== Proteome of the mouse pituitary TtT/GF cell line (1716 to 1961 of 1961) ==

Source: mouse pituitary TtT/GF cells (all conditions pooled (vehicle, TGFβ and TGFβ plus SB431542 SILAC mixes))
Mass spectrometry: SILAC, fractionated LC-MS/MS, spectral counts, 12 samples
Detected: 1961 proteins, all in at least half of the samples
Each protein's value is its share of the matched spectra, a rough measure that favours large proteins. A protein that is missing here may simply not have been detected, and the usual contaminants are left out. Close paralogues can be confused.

1716. Cleavage stimulation factor subunit 2 (Cstf2) — 58 ppm, seen in 7 of 12
1717. Peptidyl-prolyl cis-trans isomerase FKBP2 (Fkbp2) — 58 ppm, seen in 8 of 12
1718. Magnesium-dependent phosphatase 1 (Mdp1) — 58 ppm, seen in 7 of 12
1719. Endoplasmic reticulum junction formation protein lunapark (Lnpk) — 58 ppm, seen in 7 of 12
1720. WD repeat-containing protein 11 (Wdr11) — 57 ppm, seen in 7 of 12
1721. CD9 antigen (Cd9) — 57 ppm, seen in 7 of 12
1722. Heat shock protein beta-7 (Hspb7) — 57 ppm, seen in 7 of 12
1723. Golgi-associated PDZ and coiled-coil motif-containing protein (Gopc) — 57 ppm, seen in 7 of 12
1724. (E3-independent) E2 ubiquitin-conjugating enzyme UBE2O (Ube2o) — 57 ppm, seen in 7 of 12
1725. DBIRD complex subunit ZNF326 (Znf326) — 56 ppm, seen in 7 of 12
1726. Vacuolar protein sorting-associated protein 26B (Vps26b) — 56 ppm, seen in 7 of 12
1727. MMS19 nucleotide excision repair protein homolog (Mms19) — 56 ppm, seen in 7 of 12
1728. MICOS complex subunit Mic25 (Chchd6) — 56 ppm, seen in 7 of 12
1729. Serine/threonine-protein kinase Nek9 (Nek9) — 56 ppm, seen in 7 of 12
1730. Transmembrane emp24 domain-containing protein 5 (Tmed5) — 56 ppm, seen in 7 of 12
1731. Peroxisomal biogenesis factor 3 (Pex3) — 56 ppm, seen in 8 of 12
1732. Glycogen synthase kinase-3 beta (Gsk3b) — 55 ppm, seen in 7 of 12
1733. Sorting nexin-6 (Snx6) — 55 ppm, seen in 7 of 12
1734. YLP motif-containing protein 1 (Ylpm1) — 55 ppm, seen in 6 of 12
1735. Tight junction protein 2 (Tjp2) — 55 ppm, seen in 8 of 12
1736. V-type proton ATPase subunit G 1 (Atp6v1g1) — 55 ppm, seen in 8 of 12
1737. Secretory carrier-associated membrane protein 1 (Scamp1) — 55 ppm, seen in 7 of 12
1738. Prostaglandin F2 receptor negative regulator (Ptgfrn) — 55 ppm, seen in 7 of 12
1739. IQ motif containing GTPase activating protein 3 (Iqgap3) — 55 ppm, seen in 7 of 12
1740. E3 ubiquitin-protein ligase TRIP12 (Trip12) — 55 ppm, seen in 7 of 12
1741. Endoplasmic reticulum metallopeptidase 1 (Ermp1) — 54 ppm, seen in 7 of 12
1742. Protein BRICK1 (Brk1) — 54 ppm, seen in 7 of 12
1743. DNA mismatch repair protein Msh2 (Msh2) — 54 ppm, seen in 7 of 12
1744. Caspase-8 (Casp8) — 54 ppm, seen in 6 of 12
1745. Estradiol 17-beta-dehydrogenase 11 (Hsd17b11) — 54 ppm, seen in 6 of 12
1746. Septin-5 (Septin5) — 54 ppm, seen in 7 of 12
1747. SAFB-like transcription modulator (Sltm) — 54 ppm, seen in 7 of 12
1748. RNA-binding motif, single-stranded-interacting protein 1 (Rbms1) — 54 ppm, seen in 7 of 12
1749. Astrocytic phosphoprotein PEA-15 (Pea15) — 54 ppm, seen in 7 of 12
1750. STE20-like serine/threonine-protein kinase (Slk) — 54 ppm, seen in 7 of 12
1751. Elongin-B (Elob) — 54 ppm, seen in 7 of 12
1752. Small nuclear ribonucleoprotein F (Snrpf) — 54 ppm, seen in 7 of 12
1753. Cytochrome c oxidase subunit NDUFA4 (Ndufa4) — 53 ppm, seen in 6 of 12
1754. Sorting nexin-7 (Snx7) — 53 ppm, seen in 7 of 12
1755. 14 kDa phosphohistidine phosphatase (Phpt1) — 53 ppm, seen in 7 of 12
1756. Nuclear RNA export factor 1 (Nxf1) — 53 ppm, seen in 7 of 12
1757. THO complex subunit 1 (Thoc1) — 53 ppm, seen in 6 of 12
1758. Vasorin (Vasn) — 53 ppm, seen in 7 of 12
1759. RNA-binding protein Ro60 (RO60) — 53 ppm, seen in 6 of 12
1760. Beta-centractin (Actr1b) — 53 ppm, seen in 7 of 12
1761. Oxidation resistance protein 1 (Oxr1) — 53 ppm, seen in 7 of 12
1762. Deubiquitinase OTUD6B (Otud6b) — 53 ppm, seen in 6 of 12
1763. Ras-related protein Ral-A (Rala) — 52 ppm, seen in 7 of 12
1764. ADP-sugar pyrophosphatase (Nudt5) — 52 ppm, seen in 7 of 12
1765. Reticulocalbin-2 (Rcn2) — 52 ppm, seen in 6 of 12
1766. Phostensin (Ppp1r18) — 52 ppm, seen in 7 of 12
1767. RNA polymerase II-associated protein 3 (Rpap3) — 52 ppm, seen in 7 of 12
1768. Sorbin and SH3 domain-containing protein 1 (Sorbs1) — 52 ppm, seen in 6 of 12
1769. Glutaredoxin-3 (Glrx3) — 52 ppm, seen in 6 of 12
1770. AP2-associated protein kinase 1 (Aak1) — 52 ppm, seen in 6 of 12
1771. Solute carrier family 12 member 4 (Slc12a4) — 52 ppm, seen in 7 of 12
1772. CCA tRNA nucleotidyltransferase 1, mitochondrial (Trnt1) — 52 ppm, seen in 7 of 12
1773. Coiled-coil domain-containing protein 25 (Ccdc25) — 52 ppm, seen in 7 of 12
1774. RNA-binding protein FXR2 (Fxr2) — 52 ppm, seen in 6 of 12
1775. Serum paraoxonase/arylesterase 2 (Pon2) — 52 ppm, seen in 7 of 12
1776. V-type proton ATPase subunit D (Atp6v1d) — 52 ppm, seen in 7 of 12
1777. Periodic tryptophan protein 2 homolog (Pwp2) — 52 ppm, seen in 6 of 12
1778. Large subunit GTPase 1 homolog (Lsg1) — 52 ppm, seen in 7 of 12
1779. Ras-related protein Rab-31 (Rab31) — 52 ppm, seen in 7 of 12
1780. Pre-mRNA-splicing factor SPF27 (Bcas2) — 52 ppm, seen in 7 of 12
1781. Sideroflexin-3 (Sfxn3) — 52 ppm, seen in 7 of 12
1782. Transmembrane protein 181A (Tmem181a) — 51 ppm, seen in 7 of 12
1783. Tyrosine-protein phosphatase non-receptor type 11 (Ptpn11) — 51 ppm, seen in 7 of 12
1784. Nesprin-1 (Syne1) — 51 ppm, seen in 6 of 12
1785. GTP-binding protein Rheb (Rheb) — 51 ppm, seen in 7 of 12
1786. KIF-binding protein (Kifbp) — 51 ppm, seen in 6 of 12
1787. Protein O-glucosyltransferase 2 (Poglut2) — 51 ppm, seen in 7 of 12
1788. Persulfide dioxygenase ETHE1, mitochondrial (Ethe1) — 51 ppm, seen in 7 of 12
1789. Large ribosomal subunit protein mL44 (Mrpl44) — 51 ppm, seen in 7 of 12
1790. Dedicator of cytokinesis protein 7 (Dock7) — 51 ppm, seen in 7 of 12
1791. Partner of Y14 and mago (Pym1) — 51 ppm, seen in 7 of 12
1792. Serpin B8 (Serpinb8) — 51 ppm, seen in 7 of 12
1793. THO complex subunit 2 (Thoc2) — 51 ppm, seen in 7 of 12
1794. Protein AATF (Aatf) — 51 ppm, seen in 7 of 12
1795. Collagen alpha-1(VIII) chain (Col8a1) — 50 ppm, seen in 7 of 12
1796. Small ribosomal subunit protein mS27 (Mrps27) — 50 ppm, seen in 7 of 12
1797. N-alpha-acetyltransferase 10 (Naa10) — 50 ppm, seen in 7 of 12
1798. Cytoplasmic aconitate hydratase (Aco1) — 50 ppm, seen in 6 of 12
1799. Delta-aminolevulinic acid dehydratase (Alad) — 50 ppm, seen in 7 of 12
1800. Mitotic spindle assembly checkpoint protein MAD2A (Mad2l1) — 50 ppm, seen in 6 of 12
1801. cAMP-dependent protein kinase type I-alpha regulatory subunit (Prkar1a) — 50 ppm, seen in 7 of 12
1802. Serine/threonine-protein phosphatase PP1-beta catalytic subunit (Ppp1cb) — 50 ppm, seen in 7 of 12
1803. H/ACA ribonucleoprotein complex subunit 3 (Nop10) — 50 ppm, seen in 7 of 12
1804. S-phase kinase-associated protein 1 (Skp1) — 49 ppm, seen in 7 of 12
1805. TBC1 domain family member 5 (Tbc1d5) — 49 ppm, seen in 7 of 12
1806. Mitochondrial 2-oxoglutarate/malate carrier protein (Slc25a11) — 49 ppm, seen in 7 of 12
1807. Torsin-1B (Tor1b) — 49 ppm, seen in 7 of 12
1808. X-ray repair cross-complementing protein 6 (Xrcc6) — 49 ppm, seen in 7 of 12
1809. Isocitrate dehydrogenase [NAD] subunit gamma 1, mitochondrial (Idh3g) — 49 ppm, seen in 6 of 12
1810. Neurolysin, mitochondrial (Nln) — 48 ppm, seen in 7 of 12
1811. Synaptosomal-associated protein 23 (Snap23) — 48 ppm, seen in 6 of 12
1812. Branched-chain-amino-acid aminotransferase, mitochondrial (Bcat2) — 48 ppm, seen in 7 of 12
1813. Lysosome membrane protein 2 (Scarb2) — 48 ppm, seen in 7 of 12
1814. Integrin beta-5 (Itgb5) — 48 ppm, seen in 6 of 12
1815. Lipoamide acyltransferase component of branched-chain alpha-keto acid dehydrogenase complex, mitochondrial (Dbt) — 48 ppm, seen in 7 of 12
1816. NADH dehydrogenase [ubiquinone] 1 beta subcomplex subunit 9 (Ndufb9) — 48 ppm, seen in 7 of 12
1817. Nucleolar protein 16 (Nop16) — 47 ppm, seen in 6 of 12
1818. Stromal cell-derived factor 2 (Sdf2) — 47 ppm, seen in 6 of 12
1819. Nuclear pore complex protein Nup54 (Nup54) — 47 ppm, seen in 6 of 12
1820. LIM domain-binding protein 3 (Ldb3) — 47 ppm, seen in 7 of 12
1821. Phospholipid scramblase 3 (Plscr3) — 47 ppm, seen in 7 of 12
1822. Guanine nucleotide-binding protein-like 3 (Gnl3) — 47 ppm, seen in 7 of 12
1823. Condensin complex subunit 2 (Ncaph) — 47 ppm, seen in 6 of 12
1824. Spartin (Spart) — 47 ppm, seen in 6 of 12
1825. 5'-AMP-activated protein kinase catalytic subunit alpha-1 (Prkaa1) — 47 ppm, seen in 6 of 12
1826. Tyrosine-protein kinase Fer (Fer) — 46 ppm, seen in 7 of 12
1827. WASH complex subunit 5 (Washc5) — 46 ppm, seen in 7 of 12
1828. H/ACA ribonucleoprotein complex subunit 1 (Gar1) — 46 ppm, seen in 6 of 12
1829. Syntaxin-binding protein 1 (Stxbp1) — 46 ppm, seen in 6 of 12
1830. U2 snRNP-associated SURP motif-containing protein (U2surp) — 46 ppm, seen in 7 of 12
1831. Collagen alpha-1(XVIII) chain (Col18a1) — 46 ppm, seen in 7 of 12
1832. Eukaryotic translation initiation factor 4E type 2 (Eif4e2) — 46 ppm, seen in 6 of 12
1833. Translation initiation factor eIF2B subunit beta (Eif2b2) — 46 ppm, seen in 6 of 12
1834. Peroxisomal membrane protein PEX14 (Pex14) — 46 ppm, seen in 7 of 12
1835. Lysosomal alpha-glucosidase (Gaa) — 46 ppm, seen in 7 of 12
1836. MICOS complex subunit Mic27 (Apool) — 46 ppm, seen in 6 of 12
1837. Neurabin-2 (Ppp1r9b) — 46 ppm, seen in 6 of 12
1838. Ribosome-recycling factor, mitochondrial (Mrrf) — 46 ppm, seen in 6 of 12
1839. Translation initiation factor eIF2B subunit epsilon (Eif2b5) — 46 ppm, seen in 7 of 12
1840. Protein LTV1 homolog (Ltv1) — 45 ppm, seen in 7 of 12
1841. Tyrosine-protein phosphatase non-receptor type 1 (Ptpn1) — 45 ppm, seen in 6 of 12
1842. Kinesin-like protein KIF2A (Kif2a) — 45 ppm, seen in 7 of 12
1843. Cartilage-associated protein (Crtap) — 45 ppm, seen in 7 of 12
1844. Copine-1 (Cpne1) — 45 ppm, seen in 6 of 12
1845. DnaJ homolog subfamily C member 2 (Dnajc2) — 45 ppm, seen in 7 of 12
1846. Protein disulfide-isomerase A5 (Pdia5) — 45 ppm, seen in 7 of 12
1847. Serine/threonine-protein phosphatase 2A activator (Ptpa) — 45 ppm, seen in 7 of 12
1848. Insulin-like growth factor 2 mRNA-binding protein 3 (Igf2bp3) — 45 ppm, seen in 7 of 12
1849. Calcineurin subunit B type 1 (Ppp3r1) — 45 ppm, seen in 7 of 12
1850. Oligoribonuclease, mitochondrial (Rexo2) — 45 ppm, seen in 7 of 12
1851. Ribosome biogenesis protein BOP1 (Bop1) — 45 ppm, seen in 7 of 12
1852. Oxysterol-binding protein-related protein 8 (Osbpl8) — 45 ppm, seen in 7 of 12
1853. 17S U2 SnRNP complex component HTATSF1 (Htatsf1) — 45 ppm, seen in 6 of 12
1854. Ras association (RalGDS/AF-6) and pleckstrin homology domains 1 (Raph1) — 44 ppm, seen in 6 of 12
1855. TATA box-binding protein-like 1 (Tbpl1) — 44 ppm, seen in 7 of 12
1856. Programmed cell death protein 10 (Pdcd10) — 44 ppm, seen in 7 of 12
1857. SHC-transforming protein 1 (Shc1) — 44 ppm, seen in 6 of 12
1858. Sister chromatid cohesion protein PDS5 homolog B (Pds5b) — 44 ppm, seen in 7 of 12
1859. Sodium bicarbonate cotransporter 3 (Slc4a7) — 44 ppm, seen in 7 of 12
1860. Heterochromatin protein 1-binding protein 3 (Hp1bp3) — 44 ppm, seen in 7 of 12
1861. Adenylate kinase 2, mitochondrial (Ak2) — 43 ppm, seen in 6 of 12
1862. Immunoglobulin-binding protein 1 (Igbp1) — 43 ppm, seen in 6 of 12
1863. Serine and arginine-rich splicing factor 11 (Srsf11) — 43 ppm, seen in 6 of 12
1864. FH1/FH2 domain-containing protein 1 (Fhod1) — 43 ppm, seen in 6 of 12
1865. Aldehyde dehydrogenase family 16 member A1 (Aldh16a1) — 42 ppm, seen in 6 of 12
1866. Lys-63-specific deubiquitinase BRCC36 (Brcc3) — 42 ppm, seen in 6 of 12
1867. DNA-directed RNA polymerase II subunit RPB2 (Polr2b) — 42 ppm, seen in 6 of 12
1868. CCAAT/enhancer-binding protein zeta (Cebpz) — 42 ppm, seen in 6 of 12
1869. Signal peptidase complex subunit 3 (Spcs3) — 42 ppm, seen in 6 of 12
1870. Zinc-regulated GTPase metalloprotein activator 1 (Zng1) — 42 ppm, seen in 6 of 12
1871. Large ribosomal subunit protein eL42 (Rpl36a) — 42 ppm, seen in 6 of 12
1872. WASH complex subunit 4 (Washc4) — 42 ppm, seen in 6 of 12
1873. Delta(3,5)-Delta(2,4)-dienoyl-CoA isomerase, mitochondrial (Ech1) — 41 ppm, seen in 6 of 12
1874. pre-rRNA 2'-O-ribose RNA methyltransferase FTSJ3 (Ftsj3) — 41 ppm, seen in 6 of 12
1875. CXXC motif containing zinc binding protein (Czib) — 41 ppm, seen in 6 of 12
1876. Twinfilin-2 (Twf2) — 41 ppm, seen in 6 of 12
1877. Cytosolic 5'-nucleotidase 3A (Nt5c3a) — 41 ppm, seen in 6 of 12
1878. Ras-related protein Rap-2b (Rap2b) — 41 ppm, seen in 6 of 12
1879. ER membrane protein complex subunit 8 (Emc8) — 41 ppm, seen in 6 of 12
1880. BAR/IMD domain-containing adapter protein 2 (Baiap2) — 41 ppm, seen in 6 of 12
1881. Filamin A-interacting protein 1-like (Filip1l) — 41 ppm, seen in 6 of 12
1882. Glycogenin-1 (Gyg1) — 41 ppm, seen in 6 of 12
1883. Protein PRRC2A (Prrc2a) — 41 ppm, seen in 6 of 12
1884. UDP-N-acetylhexosamine pyrophosphorylase (Uap1) — 40 ppm, seen in 6 of 12
1885. Protein PBDC1 (Pbdc1) — 40 ppm, seen in 6 of 12
1886. Cordon-bleu protein-like 1 (Cobll1) — 40 ppm, seen in 6 of 12
1887. Centrosomal protein of 55 kDa (Cep55) — 40 ppm, seen in 6 of 12
1888. HEAT repeat-containing protein 1 (Heatr1) — 40 ppm, seen in 6 of 12
1889. Zinc finger CCCH type containing 7B (Zc3h7b) — 40 ppm, seen in 6 of 12
1890. Putative phospholipase B-like 2 (Plbd2) — 40 ppm, seen in 6 of 12
1891. Cytochrome b-c1 complex subunit Rieske, mitochondrial (Uqcrfs1) — 40 ppm, seen in 6 of 12
1892. Stromal membrane-associated protein 1 (Smap1) — 40 ppm, seen in 6 of 12
1893. Large ribosomal subunit protein mL39 (Mrpl39) — 40 ppm, seen in 6 of 12
1894. 1-phosphatidylinositol 4,5-bisphosphate phosphodiesterase (Plcb4) — 40 ppm, seen in 6 of 12
1895. Golgi SNAP receptor complex member 2 (Gosr2) — 40 ppm, seen in 6 of 12
1896. Serine/threonine-protein kinase MRCK alpha (Cdc42bpa) — 40 ppm, seen in 6 of 12
1897. Actin-related protein 2/3 complex subunit 3 (Arpc3) — 40 ppm, seen in 6 of 12
1898. Nucleolar protein 9 (Nop9) — 40 ppm, seen in 6 of 12
1899. Golgin subfamily A member 3 (Golga3) — 40 ppm, seen in 6 of 12
1900. Neutral amino acid transporter A (Slc1a4) — 40 ppm, seen in 6 of 12
1901. Nesprin-3 (Syne3) — 40 ppm, seen in 6 of 12
1902. Large ribosomal subunit protein uL29m (Mrpl47) — 40 ppm, seen in 6 of 12
1903. Translational activator of cytochrome c oxidase 1 (Taco1) — 40 ppm, seen in 6 of 12
1904. Cysteine desulfurase (Nfs1) — 39 ppm, seen in 6 of 12
1905. Drebrin (Dbn1) — 39 ppm, seen in 6 of 12
1906. Leucine zipper protein 1 (Luzp1) — 39 ppm, seen in 6 of 12
1907. Insulin-like growth factor 2 mRNA-binding protein 2 (Igf2bp2) — 39 ppm, seen in 6 of 12
1908. E3 ubiquitin-protein ligase TRIM56 (Trim56) — 39 ppm, seen in 6 of 12
1909. Mannose-1-phosphate guanylyltransferase regulatory subunit alpha (Gmppa) — 39 ppm, seen in 6 of 12
1910. Exosome complex component RRP41 (Exosc4) — 39 ppm, seen in 6 of 12
1911. Geranylgeranyl transferase type-2 subunit alpha (Rabggta) — 39 ppm, seen in 6 of 12
1912. Protein arginine N-methyltransferase 3 (Prmt3) — 39 ppm, seen in 6 of 12
1913. Dolichyl-diphosphooligosaccharide--protein glycosyltransferase subunit MAGT1 (Magt1) — 39 ppm, seen in 6 of 12
1914. Actin-binding protein WASF2 (Wasf2) — 39 ppm, seen in 6 of 12
1915. Delta-sarcoglycan (Sgcd) — 39 ppm, seen in 6 of 12
1916. Alpha-taxilin (Txlna) — 39 ppm, seen in 6 of 12
1917. RNA polymerase II subunit A C-terminal domain phosphatase SSU72 (Ssu72) — 38 ppm, seen in 6 of 12
1918. Succinate dehydrogenase cytochrome b560 subunit, mitochondrial (Sdhc) — 38 ppm, seen in 6 of 12
1919. Syntaxin-12 (Stx12) — 38 ppm, seen in 6 of 12
1920. Phosphatidylinositol-3-phosphate phosphatase MTMR1 (Mtmr1) — 38 ppm, seen in 6 of 12
1921. Copine-3 (Cpne3) — 38 ppm, seen in 6 of 12
1922. E3 ubiquitin-protein ligase KCMF1 (Kcmf1) — 38 ppm, seen in 6 of 12
1923. Stromal interaction molecule 2 (Stim2) — 38 ppm, seen in 6 of 12
1924. ATP-dependent DNA/RNA helicase DHX36 (Dhx36) — 38 ppm, seen in 6 of 12
1925. Mitochondrial inner membrane m-AAA protease component AFG3L2 (Afg3l2) — 38 ppm, seen in 6 of 12
1926. Charged multivesicular body protein 5 (Chmp5) — 38 ppm, seen in 6 of 12
1927. Mitochondrial amidoxime reducing component 2 (Mtarc2) — 37 ppm, seen in 6 of 12
1928. U4/U6 small nuclear ribonucleoprotein Prp4 (Prpf4) — 37 ppm, seen in 6 of 12
1929. ATPase family AAA domain-containing protein 3A (Atad3a) — 37 ppm, seen in 6 of 12
1930. Hydroxymethylglutaryl-CoA lyase, mitochondrial (Hmgcl) — 37 ppm, seen in 6 of 12
1931. Peroxisomal membrane protein PMP34 (Slc25a17) — 37 ppm, seen in 6 of 12
1932. Syntaxin-4 (Stx4) — 37 ppm, seen in 6 of 12
1933. Nischarin (Nisch) — 37 ppm, seen in 6 of 12
1934. E3 ubiquitin-protein ligase listerin (Ltn1) — 37 ppm, seen in 6 of 12
1935. Protein canopy homolog 3 (Cnpy3) — 37 ppm, seen in 6 of 12
1936. Pre-mRNA-splicing factor SYF1 (Xab2) — 37 ppm, seen in 6 of 12
1937. [Pyruvate dehydrogenase (acetyl-transferring)] kinase isozyme 1, mitochondrial (Pdk1) — 37 ppm, seen in 6 of 12
1938. Galectin-9 (Lgals9) — 36 ppm, seen in 6 of 12
1939. THUMP domain-containing protein 1 (Thumpd1) — 36 ppm, seen in 6 of 12
1940. Guanine nucleotide-binding protein-like 1 (Gnl1) — 36 ppm, seen in 6 of 12
1941. Glucosamine 6-phosphate N-acetyltransferase (Gnpnat1) — 36 ppm, seen in 6 of 12
1942. ATP-dependent RNA helicase DDX19A (Ddx19a) — 36 ppm, seen in 6 of 12
1943. Dystroglycan 1 (Dag1) — 36 ppm, seen in 6 of 12
1944. Ras-related protein Rab-8A (Rab8a) — 35 ppm, seen in 6 of 12
1945. Kelch-like protein 22 (Klhl22) — 35 ppm, seen in 6 of 12
1946. Heat shock protein beta-6 (Hspb6) — 35 ppm, seen in 6 of 12
1947. Cleavage and polyadenylation specificity factor subunit 2 (Cpsf2) — 35 ppm, seen in 6 of 12
1948. Elongation factor-like GTPase 1 (Efl1) — 35 ppm, seen in 6 of 12
1949. CD2-associated protein (Cd2ap) — 35 ppm, seen in 6 of 12
1950. Uridine 5'-monophosphate synthase (Umps) — 35 ppm, seen in 6 of 12
1951. Coiled-coil domain-containing protein 22 (Ccdc22) — 35 ppm, seen in 6 of 12
1952. Putative RNA-binding protein Luc7-like 1 (Luc7l) — 35 ppm, seen in 6 of 12
1953. cAMP-dependent protein kinase type II-alpha regulatory subunit (Prkar2a) — 34 ppm, seen in 6 of 12
1954. Acylglycerol kinase, mitochondrial (Agk) — 34 ppm, seen in 6 of 12
1955. GDP-fucose protein O-fucosyltransferase 2 (Pofut2) — 34 ppm, seen in 6 of 12
1956. Serine/threonine-protein kinase PAK 1 (Pak1) — 34 ppm, seen in 6 of 12
1957. Thioredoxin-related transmembrane protein 1 (Tmx1) — 34 ppm, seen in 6 of 12
1958. Ras-related protein Ral-B (Ralb) — 34 ppm, seen in 6 of 12
1959. Thymidylate kinase (Dtymk) — 34 ppm, seen in 6 of 12
1960. Metalloreductase STEAP2 (Steap2) — 34 ppm, seen in 6 of 12
1961. Isovaleryl-CoA dehydrogenase, mitochondrial (Ivd) — 34 ppm, seen in 6 of 12